## Metformin

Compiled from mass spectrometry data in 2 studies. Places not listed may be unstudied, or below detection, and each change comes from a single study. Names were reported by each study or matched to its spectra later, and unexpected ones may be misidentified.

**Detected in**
  blood plasma (Homo sapiens); 1 study

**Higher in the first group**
  metformin vs PBS in wild-type mice [bone marrow cells of 12-week-old male FVB wild-type mice]: 35x (n=4)
  metformin vs PBS in diabetic MKR mice [bone marrow cells of 12-week-old male diabetic MKR mice on FVB background]: 26x (n=3)